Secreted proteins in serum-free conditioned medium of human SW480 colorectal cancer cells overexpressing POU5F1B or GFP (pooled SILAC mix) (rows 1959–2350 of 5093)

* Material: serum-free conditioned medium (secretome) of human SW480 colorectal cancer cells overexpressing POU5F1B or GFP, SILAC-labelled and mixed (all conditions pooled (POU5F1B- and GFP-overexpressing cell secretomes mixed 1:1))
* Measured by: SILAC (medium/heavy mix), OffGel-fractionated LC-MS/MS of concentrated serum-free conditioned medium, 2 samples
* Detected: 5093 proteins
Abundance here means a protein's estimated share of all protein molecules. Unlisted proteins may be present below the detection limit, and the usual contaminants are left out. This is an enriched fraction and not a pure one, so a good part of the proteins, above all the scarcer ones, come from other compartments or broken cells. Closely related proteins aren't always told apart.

rank,gene,share (ppm),seen_in
1959,AHNAK,14,2/2
1960,ULBP3,14,2/2
1961,FKBP10,14,2/2
1962,DNAJB1,14,2/2
1963,EIF2S2,14,2/2
1964,TOLLIP,14,2/2
1965,SMARCC2,14,2/2
1966,PPCS,14,2/2
1967,CLUH,14,2/2
1968,CMBL,14,2/2
1969,SLC16A3,14,2/2
1970,DYNLT3,14,2/2
1971,TRNT1,14,2/2
1972,DDX5,14,2/2
1973,RBM12,13,2/2
1974,DOCK1,13,2/2
1975,SPON1,13,2/2
1976,GALNT4,13,2/2
1977,NANP,13,2/2
1978,BAG6,13,2/2
1979,RPN2,13,2/2
1980,PRTFDC1,13,2/2
1981,SCAMP3,13,2/2
1982,KRR1,13,2/2
1983,AP3B2,13,1/2
1984,EIPR1,13,2/2
1985,MAP1B,13,2/2
1986,CEP55,13,2/2
1987,ITGB5,13,2/2
1988,PFKP,13,2/2
1989,VDAC1,13,2/2
1990,NSA2,13,2/2
1991,BIN1,13,2/2
1992,WRAP53,13,2/2
1993,YKT6,13,2/2
1994,GBA1,13,2/2
1995,NDRG1,13,2/2
1996,TUBB6,13,2/2
1997,NAPA,13,2/2
1998,NME3,13,2/2
1999,MVD,13,2/2
2000,MAPK14,13,2/2
2001,IMPDH1,13,2/2
2002,RNASEH2C,13,2/2
2003,UTP14A,13,2/2
2004,TNNC1,13,2/2
2005,ASPHD2,13,1/2
2006,SYPL1,13,2/2
2007,STAT1,13,2/2
2008,BZW1,13,2/2
2009,MEGF8,13,2/2
2010,MSRB3,13,2/2
2011,FRAS1,13,2/2
2012,GLG1,13,2/2
2013,C2orf69,13,2/2
2014,PDCD10,13,2/2
2015,RRAS,13,2/2
2016,ATF6B,13,2/2
2017,SDCBP2,13,2/2
2018,NUFIP2,13,2/2
2019,EIF2B1,13,2/2
2020,MSH2,13,2/2
2021,UBAP2L,13,2/2
2022,BHMT,13,2/2
2023,SVIP,13,2/2
2024,SMPDL3B,13,2/2
2025,CCN3,13,2/2
2026,PHF6,13,2/2
2027,UGDH,13,2/2
2028,TICAM2/TMED7,13,2/2
2029,ANXA4,12,2/2
2030,CSTF3,12,2/2
2031,LARP7,12,2/2
2032,C1RL,12,2/2
2033,RHOB,12,2/2
2034,MAGED2,12,2/2
2035,PDGFB,12,2/2
2036,ATP6V1F,12,2/2
2037,FKBP5,12,2/2
2038,ACP2,12,2/2
2039,GIPC1,12,2/2
2040,EFNA5,12,2/2
2041,EPB41L1,12,2/2
2042,STRN3,12,2/2
2043,PFKL,12,2/2
2044,MUC13,12,2/2
2045,GNL3,12,2/2
2046,RCC1,12,2/2
2047,C1QTNF1,12,2/2
2048,NAGPA,12,2/2
2049,PLEKHM2,12,1/2
2050,WDR54,12,2/2
2051,COX6B1,12,1/2
2052,SART1,12,2/2
2053,MYO1D,12,2/2
2054,C11orf98,12,2/2
2055,GLIPR2,12,2/2
2056,RANGAP1,12,2/2
2057,F1N0R5,12,2/2
2058,TYMP,12,1/2
2059,EPHB6,12,2/2
2060,SRA1,12,2/2
2061,MICB,12,2/2
2062,RABGGTA,12,2/2
2063,EFEMP2,12,2/2
2064,LNPEP,12,2/2
2065,TERF2IP,12,2/2
2066,XPO7,12,2/2
2067,DNAJC5,12,2/2
2068,AP2M1,12,2/2
2069,GALNT16,12,2/2
2070,RTN4R,12,2/2
2071,CLIC3,12,2/2
2072,RABGGTB,12,2/2
2073,DDX18,12,2/2
2074,RTN4,12,2/2
2075,SCG3,12,2/2
2076,TRMT61A,12,2/2
2077,FLYWCH1,12,1/2
2078,FAF1,12,2/2
2079,MBLAC1,12,2/2
2080,HAT1,12,2/2
2081,RPL15,12,2/2
2082,TSPAN14,12,2/2
2083,GFPT1,12,2/2
2084,GINS3,12,2/2
2085,DUSP3,12,2/2
2086,TNC,12,2/2
2087,NT5C2,12,2/2
2088,ROCK2,11,2/2
2089,FBL,11,2/2
2090,UHRF1,11,2/2
2091,JAG1,11,2/2
2092,RTF2,11,2/2
2093,MECP2,11,2/2
2094,NOTCH2,11,2/2
2095,BOLA3,11,2/2
2096,HDHD3,11,2/2
2097,ENDOD1,11,2/2
2098,GALT,11,2/2
2099,SLC25A5,11,2/2
2100,OCLN,11,2/2
2101,PDS5A,11,2/2
2102,SMNDC1,11,2/2
2103,CILP2,11,2/2
2104,FHL2,11,2/2
2105,CMC4,11,2/2
2106,PPA2,11,2/2
2107,FBP1,11,2/2
2108,CEP290,11,2/2
2109,H1-0,11,2/2
2110,TTYH3,11,2/2
2111,CDC123,11,2/2
2112,YY1,11,2/2
2113,TIMM10,11,2/2
2114,SLC44A1,11,2/2
2115,SARG,11,2/2
2116,PEF1,11,2/2
2117,GTF2A1,11,2/2
2118,ARG2,11,2/2
2119,EMD,11,2/2
2120,CDK1,11,2/2
2121,ALCAM,11,2/2
2122,PTPN11,11,2/2
2123,STUB1,11,2/2
2124,DDX3X,11,2/2
2125,PDIA5,11,2/2
2126,EIF4G2,11,2/2
2127,CRELD2,11,2/2
2128,RPS6,11,2/2
2129,KIF23,11,2/2
2130,THOC3,11,2/2
2131,HSPBP1,11,2/2
2132,AP2A2,11,2/2
2133,STK24,11,2/2
2134,UEVLD,11,2/2
2135,DCAF7,11,2/2
2136,HGS,11,2/2
2137,PSMD5,11,2/2
2138,EDN3,10,2/2
2139,FHL3,10,2/2
2140,OVCA2,10,2/2
2141,AMIGO2,10,2/2
2142,HOOK3,10,1/2
2143,ADAM22,10,2/2
2144,RAB21,10,2/2
2145,ARL2BP,10,2/2
2146,RNASEH2A,10,2/2
2147,ASPH,10,2/2
2148,CCAR2,10,2/2
2149,RRP8,10,2/2
2150,TXLNG,10,2/2
2151,GINS4,10,2/2
2152,GOLGA7,10,2/2
2153,DSC2,10,2/2
2154,SSU72,10,2/2
2155,MATN3,10,2/2
2156,SRRM2,10,2/2
2157,PKP2,10,2/2
2158,WDR89,10,2/2
2159,UPF1,10,2/2
2160,JCHAIN,10,2/2
2161,ABAT,10,2/2
2162,GID8,10,2/2
2163,SNRNP200,10,2/2
2164,SPIN1,10,2/2
2165,HSD17B10,10,2/2
2166,GOSR2,9.9,2/2
2167,COL2A1,9.9,2/2
2168,ECHS1,9.9,2/2
2169,EFEMP1,9.9,2/2
2170,BAG3,9.9,2/2
2171,CKAP5,9.9,2/2
2172,METAP2,9.9,2/2
2173,GRIPAP1,9.9,2/2
2174,MPP7,9.9,2/2
2175,ACIN1,9.8,2/2
2176,TMBIM6,9.8,1/2
2177,OAT,9.8,2/2
2178,MET,9.8,2/2
2179,SUMF1,9.8,2/2
2180,RAB5B,9.8,2/2
2181,ABI1,9.8,2/2
2182,DLST,9.8,2/2
2183,TARDBP,9.7,2/2
2184,DYNLT1,9.7,2/2
2185,UTP15,9.7,2/2
2186,QSOX2,9.7,2/2
2187,MAPK9,9.7,2/2
2188,RBM4,9.7,2/2
2189,HDDC2,9.7,2/2
2190,SLTM,9.7,2/2
2191,TM9SF2,9.6,2/2
2192,DNAJC2,9.6,2/2
2193,BAIAP2L1,9.6,2/2
2194,BCLAF1,9.6,2/2
2195,TMEM163,9.6,2/2
2196,CD47,9.6,1/2
2197,CACNA2D1,9.6,2/2
2198,GLE1,9.5,2/2
2199,SDHA,9.5,2/2
2200,AMDHD2,9.5,2/2
2201,KCT2,9.5,2/2
2202,UBE2L6,9.5,2/2
2203,ANXA7,9.5,2/2
2204,TMEM106B,9.5,2/2
2205,SMC2,9.5,2/2
2206,KAZALD1,9.5,2/2
2207,ATXN2L,9.5,2/2
2208,CXADR,9.4,2/2
2209,TOP2B,9.4,2/2
2210,SLC1A4,9.4,2/2
2211,EFCAB14,9.4,2/2
2212,SLC5A3,9.4,2/2
2213,SPRYD4,9.4,2/2
2214,STX4,9.4,2/2
2215,SRPX,9.4,2/2
2216,NEK9,9.4,2/2
2217,PRG4,9.3,2/2
2218,NOL7,9.3,2/2
2219,NTM,9.3,2/2
2220,NCCRP1,9.3,1/2
2221,BASP1,9.3,2/2
2222,TIMM8B,9.3,2/2
2223,PDLIM3,9.3,2/2
2224,ABCF2,9.2,2/2
2225,LPP,9.2,2/2
2226,CCDC43,9.2,2/2
2227,GRAP,9.2,2/2
2228,ALDOB,9.2,2/2
2229,C2orf76,9.2,2/2
2230,PPP6R2,9.1,2/2
2231,RPS15,9.1,2/2
2232,CHMP5,9.1,2/2
2233,HMOX1,9.1,2/2
2234,AGL,9.1,2/2
2235,DCK,9.1,2/2
2236,STK26,9,2/2
2237,SNX30,9,1/2
2238,PRKACB,9,2/2
2239,PTTG1IP,9,2/2
2240,DNAJA2,9,2/2
2241,NECAP1,9,2/2
2242,CEP192,9,2/2
2243,FN3KRP,9,2/2
2244,CYFIP1,9,2/2
2245,ALDH2,9,2/2
2246,SNX5,9,2/2
2247,NRBP1,9,2/2
2248,OXSR1,9,2/2
2249,ECE1,9,2/2
2250,MZT2A/MZT2B,9,2/2
2251,STX12,8.9,2/2
2252,SLC27A1,8.9,2/2
2253,USP11,8.9,2/2
2254,FTSJ3,8.9,2/2
2255,FAM169A,8.9,2/2
2256,APLP1,8.9,2/2
2257,NMNAT1,8.9,2/2
2258,CD2AP,8.8,2/2
2259,GNA11,8.8,2/2
2260,AGTRAP,8.8,2/2
2261,POMGNT1,8.8,2/2
2262,DKK1,8.7,2/2
2263,HUWE1,8.7,2/2
2264,PAPOLA,8.7,2/2
2265,MMP19,8.7,2/2
2266,ARF6,8.7,2/2
2267,RPA2,8.7,2/2
2268,IVL,8.7,2/2
2269,RPS29,8.6,2/2
2270,SLC31A1,8.6,2/2
2271,RPF2,8.6,2/2
2272,NUDT2,8.6,2/2
2273,DIP2B,8.5,2/2
2274,PLD3,8.5,2/2
2275,APOBEC3C,8.5,2/2
2276,ADGRE5,8.5,2/2
2277,NFYC,8.5,2/2
2278,PRPF3,8.4,2/2
2279,RPS27L,8.4,2/2
2280,APPL1,8.4,2/2
2281,SORBS1,8.4,2/2
2282,PLAT,8.3,2/2
2283,PPL,8.3,2/2
2284,BOLA1,8.3,2/2
2285,POLR2D,8.3,2/2
2286,BID,8.2,2/2
2287,HACD3,8.2,2/2
2288,EDN2,8.2,2/2
2289,EBNA1BP2,8.2,2/2
2290,PLXNA1,8.2,2/2
2291,MMP2,8.2,2/2
2292,LRP8,8.2,2/2
2293,POLR1G,8.2,2/2
2294,SELENOH,8.2,2/2
2295,THRAP3,8.1,2/2
2296,HS1BP3,8.1,2/2
2297,CDC42BPG,8.1,2/2
2298,IDH2,8.1,2/2
2299,NEBL,8.1,2/2
2300,PLCB3,8.1,2/2
2301,WBP2,8.1,2/2
2302,SLC29A1,8.1,2/2
2303,BYSL,8.1,2/2
2304,SEMA3G,8.1,2/2
2305,GTF2I,8,2/2
2306,ENPP4,8,2/2
2307,CFB,8,2/2
2308,RPUSD2,8,2/2
2309,SRRT,8,2/2
2310,VTI1B,8,2/2
2311,FGF18,8,2/2
2312,VSNL1,8,2/2
2313,SMC4,8,2/2
2314,FLYWCH2,8,2/2
2315,PACSIN3,8,2/2
2316,PPP1R12A,7.9,2/2
2317,KIF2C,7.9,2/2
2318,OPTN,7.9,2/2
2319,NOM1,7.9,2/2
2320,NME7,7.9,2/2
2321,INPP4B,7.9,1/2
2322,M6PR,7.9,2/2
2323,GDF15,7.8,2/2
2324,FGFR4,7.8,2/2
2325,AK3,7.8,2/2
2326,BRCA2,7.8,1/2
2327,CPLX2,7.8,2/2
2328,SWAP70,7.8,2/2
2329,PPFIBP1,7.7,2/2
2330,AMPD1,7.7,1/2
2331,PARVA,7.7,2/2
2332,SNRNP27,7.7,2/2
2333,MAX,7.7,2/2
2334,NAA50,7.7,2/2
2335,CCDC47,7.7,2/2
2336,PPIL4,7.7,2/2
2337,ATP1B1,7.6,2/2
2338,GMNN,7.6,2/2
2339,SMARCA4,7.6,2/2
2340,AFDN,7.6,2/2
2341,KIF5B,7.6,2/2
2342,ETNK1,7.6,2/2
2343,ENGASE,7.6,2/2
2344,ITGA1,7.6,2/2
2345,SYF2,7.6,2/2
2346,DXO,7.6,2/2
2347,CMAS,7.6,2/2
2348,DDRGK1,7.5,2/2
2349,SRXN1,7.5,2/2
2350,RLIG1,7.5,1/2